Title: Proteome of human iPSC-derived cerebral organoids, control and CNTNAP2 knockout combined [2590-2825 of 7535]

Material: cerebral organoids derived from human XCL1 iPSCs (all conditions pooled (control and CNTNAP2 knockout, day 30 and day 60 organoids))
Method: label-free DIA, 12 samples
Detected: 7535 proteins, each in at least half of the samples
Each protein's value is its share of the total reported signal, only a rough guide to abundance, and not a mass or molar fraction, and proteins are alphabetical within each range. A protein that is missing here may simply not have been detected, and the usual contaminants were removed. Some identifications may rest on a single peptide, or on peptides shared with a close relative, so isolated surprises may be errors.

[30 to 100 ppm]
symbol,protein name
AAAS,Aladin
AAMDC,Mth938 domain-containing protein
AARSD1,Alanyl-tRNA editing protein Aarsd1
ABCB7,"Iron-sulfur clusters transporter ABCB7, mitochondrial"
ABHD14B,Putative protein-lysine deacylase ABHD14B
ABRACL,Costars family protein ABRACL
ACOT13,Acyl-coenzyme A thioesterase 13
AGAP3,"Arf-GAP with GTPase, ANK repeat and PH domain-containing protein 3"
AGL,Glycogen debranching enzyme
ALDH5A1,"Succinate-semialdehyde dehydrogenase, mitochondrial"
ALG9,"Alpha-1,2-mannosyltransferase ALG9"
ARMC1,Armadillo repeat-containing protein 1
ATAD2B,ATPase family AAA domain-containing protein 2B
ATAD3A,ATPase family AAA domain-containing protein 3A
ATP6V1C1,V-type proton ATPase subunit C 1
ATP6V1D,V-type proton ATPase subunit D
BABAM1,BRISC and BRCA1-A complex member 1
BAIAP2,BAR/IMD domain-containing adapter protein 2
BRD2,Bromodomain-containing protein 2
BROX,BRO1 domain-containing protein BROX
C2CD5,C2 domain-containing protein 5
CADPS,Calcium-dependent secretion activator 1
CAMKV,CaM kinase-like vesicle-associated protein
CAMLG,Guided entry of tail-anchored proteins factor CAMLG
CCDC93,Coiled-coil domain-containing protein 93
CCNK,Cyclin-K
CCNY,Cyclin-Y
CCT6B,T-complex protein 1 subunit zeta-2
CD200,OX-2 membrane glycoprotein
CDK9,Cyclin-dependent kinase 9
CHMP4A,Charged multivesicular body protein 4a
CIAO2A,Cytosolic iron-sulfur assembly component 2A
CLCC1,Chloride channel CLIC-like protein 1
CLCN6,H(+)/Cl(-) exchange transporter 6
CLGN,Calmegin
CNOT11,CCR4-NOT transcription complex subunit 11
CNRIP1,CB1 cannabinoid receptor-interacting protein 1
COA1,Cytochrome c oxidase assembly factor 1 homolog
COG2,Conserved oligomeric Golgi complex subunit 2
COL21A1,Collagen alpha-1(XXI) chain
CORO2B,Coronin-2B
CPNE2,Copine-2
CPT2,"Carnitine O-palmitoyltransferase 2, mitochondrial"
CPVL,Probable serine carboxypeptidase CPVL
CREB1,Cyclic AMP-responsive element-binding protein 1
CRIP1,Cysteine-rich protein 1
CTBS,Di-N-acetylchitobiase
CTR9,RNA polymerase-associated protein CTR9 homolog
CWC15,Spliceosome-associated protein CWC15 homolog
CWC27,Spliceosome-associated protein CWC27 homolog
CYP2U1,Cytochrome P450 2U1
DCAKD,Dephospho-CoA kinase domain-containing protein
DCK,Deoxycytidine kinase
DCUN1D1,DCN1-like protein 1
DDX50,ATP-dependent RNA helicase DDX50
DHX16,Pre-mRNA-splicing factor ATP-dependent RNA helicase DHX16
DIS3L,DIS3-like exonuclease 1
DLK1,Protein delta homolog 1
ECPAS,Proteasome adapter and scaffold protein ECM29
EEA1,Early endosome antigen 1
EHMT1,Histone-lysine N-methyltransferase EHMT1
EIF2B3,Translation initiation factor eIF2B subunit gamma
EIF4G3,Eukaryotic translation initiation factor 4 gamma 3
ENSA,Alpha-endosulfine
ERGIC3,Endoplasmic reticulum-Golgi intermediate compartment protein 3
ERI3,ERI1 exoribonuclease 3
EXOC3,Exocyst complex component 3
EXOSC4,Exosome complex component RRP41
FAH,Fumarylacetoacetase
FBN1,Fibrillin-1
FBXO7,F-box only protein 7
FKBP5,Peptidyl-prolyl cis-trans isomerase FKBP5
FKBP7,Peptidyl-prolyl cis-trans isomerase FKBP7
FLII,Protein flightless-1 homolog
FMR1,Fragile X messenger ribonucleoprotein 1
FOXK1,Forkhead box protein K1
FXR2,RNA-binding protein FXR2
GDPD1,Lysophospholipase D GDPD1
GGA1,ADP-ribosylation factor-binding protein GGA1
GMPR2,GMP reductase 2
GNL3,Guanine nucleotide-binding protein-like 3
GOSR2,Golgi SNAP receptor complex member 2
GPD1L,Glycerol-3-phosphate dehydrogenase 1-like protein
GTF2A2,Transcription initiation factor IIA subunit 2
GTF3C3,General transcription factor 3C polypeptide 3
HDAC1,Histone deacetylase 1
HEATR1,HEAT repeat-containing protein 1
HERC4,Probable E3 ubiquitin-protein ligase HERC4
HIF1AN,Hypoxia-inducible factor 1-alpha inhibitor
HINT3,Adenosine 5'-monophosphoramidase HINT3
IGFBP2,Insulin-like growth factor-binding protein 2
INF2,Inverted formin-2
IRF3,Interferon regulatory factor 3
KATNA1,Katanin p60 ATPase-containing subunit A1
KDSR,3-ketodihydrosphingosine reductase
KPNA2,Importin subunit alpha-1
KRR1,KRR1 small subunit processome component homolog
LARS2,"Leucine--tRNA ligase, mitochondrial"
LMF2,Lipase maturation factor 2
LSM12,Protein LSM12
LYAR,Cell growth-regulating nucleolar protein
LYPLAL1,Lysophospholipase-like protein 1
M6PR,Cation-dependent mannose-6-phosphate receptor
MAZ,Myc-associated zinc finger protein
MBD3,Methyl-CpG-binding domain protein 3
MCMBP,Mini-chromosome maintenance complex-binding protein
MCRIP1,Mapk-regulated corepressor-interacting protein 1
MDK,Midkine
MEPCE,7SK snRNA methylphosphate capping enzyme
METAP2,Methionine aminopeptidase 2
METTL14,N(6)-adenosine-methyltransferase non-catalytic subunit METTL14
MGST1,Microsomal glutathione S-transferase 1
MLF2,Myeloid leukemia factor 2
MME,Neprilysin
MMP14,Matrix metalloproteinase-14
MOB2,MOB kinase activator 2
MOB4,MOB-like protein phocein
MORC2,ATPase MORC2
MPG,DNA-3-methyladenine glycosylase
MPRIP,Myosin phosphatase Rho-interacting protein
MRPL37,Large ribosomal subunit protein mL37
MYH8,Myosin-8
MYL4,Myosin light chain 4
NAV1,Neuron navigator 1
NDUFAF4,NADH dehydrogenase [ubiquinone] 1 alpha subcomplex assembly factor 4
NDUFB5,"NADH dehydrogenase [ubiquinone] 1 beta subcomplex subunit 5, mitochondrial"
NDUFS5,NADH dehydrogenase [ubiquinone] iron-sulfur protein 5
NEGR1,Neuronal growth regulator 1
NENF,Neudesin
NEO1,Neogenin
NFASC,Neurofascin
NHP2,H/ACA ribonucleoprotein complex subunit 2
NIFK,MKI67 FHA domain-interacting nucleolar phosphoprotein
NOL7,U3 small nucleolar RNA-associated protein NOL7
NUDT16L1,Tudor-interacting repair regulator protein
NUP160,Nuclear pore complex protein Nup160
NUP58,Nucleoporin p58/p45
NUP62,Nuclear pore glycoprotein p62
OGN,Mimecan
OSBPL1A,Oxysterol-binding protein-related protein 1
OSTF1,Osteoclast-stimulating factor 1
PDGFRB,Platelet-derived growth factor receptor beta
PDHX,"Pyruvate dehydrogenase protein X component, mitochondrial"
PELO,Protein pelota homolog
PFDN4,Prefoldin subunit 4
PHIP,PH-interacting protein
PHYHIPL,Phytanoyl-CoA hydroxylase-interacting protein-like
PIGU,GPI-anchor transamidase component PIGU
PITHD1,PITH domain-containing protein 1
PITRM1,"Presequence protease, mitochondrial"
PLCB3,"1-phosphatidylinositol 4,5-bisphosphate phosphodiesterase beta-3"
PLPP3,Phospholipid phosphatase 3
PLRG1,Pleiotropic regulator 1
PLXND1,Plexin-D1
POFUT1,GDP-fucose protein O-fucosyltransferase 1
POLR1C,DNA-directed RNA polymerases I and III subunit RPAC1
POLR2L,"DNA-directed RNA polymerases I, II, and III subunit RPABC5"
POU3F2,"POU domain, class 3, transcription factor 2"
PPP1R14B,Protein phosphatase 1 regulatory subunit 14B
PPP1R8,Nuclear inhibitor of protein phosphatase 1
PPP1R9B,Neurabin-2
PPP2R5D,Serine/threonine-protein phosphatase 2A 56 kDa regulatory subunit delta isoform
PRPF39,Pre-mRNA-processing factor 39
PRPS2,Ribose-phosphate pyrophosphokinase 2
PTGES2,Prostaglandin E synthase 2
RABGAP1,Rab GTPase-activating protein 1
RAD23A,UV excision repair protein RAD23 homolog A
RBMX2,"RNA-binding motif protein, X-linked 2"
RELCH,RAB11-binding protein RELCH
RETREG3,Reticulophagy regulator 3
RIDA,2-iminobutanoate/2-iminopropanoate deaminase
RNF20,E3 ubiquitin-protein ligase BRE1A
ROCK1,Rho-associated protein kinase 1
RRM2B,Ribonucleoside-diphosphate reductase subunit M2 B
RRP9,U3 small nucleolar RNA-interacting protein 2
RTCA,RNA 3'-terminal phosphate cyclase
SCYL1,N-terminal kinase-like protein
SDHC,"Succinate dehydrogenase cytochrome b560 subunit, mitochondrial"
SEC62,Translocation protein SEC62
SEL1L,Protein sel-1 homolog 1
SELENOT,Thioredoxin reductase-like selenoprotein T
SESTD1,SEC14 domain and spectrin repeat-containing protein 1
SH3GLB2,Endophilin-B2
SLC37A4,Glucose-6-phosphate exchanger SLC37A4
SMAP,Small acidic protein
SNRNP27,U4/U6.U5 small nuclear ribonucleoprotein 27 kDa protein
SPAG9,C-Jun-amino-terminal kinase-interacting protein 4
SPON1,Spondin-1
SRP19,Signal recognition particle 19 kDa protein
SSR3,Translocon-associated protein subunit gamma
STAM2,Signal transducing adapter molecule 2
STRN,Striatin
SUN2,SUN domain-containing protein 2
SURF1,Surfeit locus protein 1
TARS2,"Threonine--tRNA ligase, mitochondrial"
TBCE,Tubulin-specific chaperone E
TERF2,Telomeric repeat-binding factor 2
TES,Testin
TLE1,Transducin-like enhancer protein 1
TM9SF3,Transmembrane 9 superfamily member 3
TMED7,Transmembrane emp24 domain-containing protein 7
TMEM106B,Transmembrane protein 106B
TMEM11,"Transmembrane protein 11, mitochondrial"
TMEM192,Transmembrane protein 192
TMX3,Protein disulfide-isomerase TMX3
TOM1,Target of Myb1 membrane trafficking protein
TP53RK,EKC/KEOPS complex subunit TP53RK
TPPP,Tubulin polymerization-promoting protein
TRIOBP,TRIO and F-actin-binding protein
TRIQK,Triple QxxK/R motif-containing protein
TSC22D1,TSC22 domain family protein 1
TSPO,
TTC1,Tetratricopeptide repeat protein 1
TTC9C,Tetratricopeptide repeat protein 9C
TUT4,Terminal uridylyltransferase 4
TXLNA,Alpha-taxilin
UAP1,UDP-N-acetylhexosamine pyrophosphorylase
UFC1,Ubiquitin-fold modifier-conjugating enzyme 1
UFSP2,Ufm1-specific protease 2
UQCC2,Ubiquinol-cytochrome c reductase complex assembly factor 2
UQCRFS1,"Cytochrome b-c1 complex subunit Rieske, mitochondrial"
UTRN,Utrophin
VASP,Vasodilator-stimulated phosphoprotein
WASF1,Actin-binding protein WASF1
WDR12,Ribosome biogenesis protein WDR12
WDR37,WD repeat-containing protein 37
WDR44,WD repeat-containing protein 44
WRNIP1,ATPase WRNIP1
XAB2,Pre-mRNA-splicing factor SYF1
XPO4,Exportin-4
YTHDC1,YTH domain-containing protein 1
ZC3H14,Zinc finger CCCH domain-containing protein 14
ZC3H15,Zinc finger CCCH domain-containing protein 15
ZMYM2,Zinc finger MYM-type protein 2
ZMYND8,MYND-type zinc finger-containing chromatin reader ZMYND8
ZW10,Centromere/kinetochore protein zw10 homolog